# GALM (Aldose 1-epimerase) in Cavia porcellus [H0V804]

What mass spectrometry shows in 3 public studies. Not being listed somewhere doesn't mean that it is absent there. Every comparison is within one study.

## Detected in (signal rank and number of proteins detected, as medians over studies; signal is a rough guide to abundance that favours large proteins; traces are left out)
* retina  rank 460 of 6600 (1 study)
* sclera  rank 950 of 6100 (1 study)
* choroid  rank 1300 of 6700 (1 study)
* cochlea  rank 880 of 1300 (1 study)

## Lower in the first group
* left ventricle free wall of guinea pig hearts; aortic constriction plus isoproterenol heart failure vs sham control: 1.4× (n=4)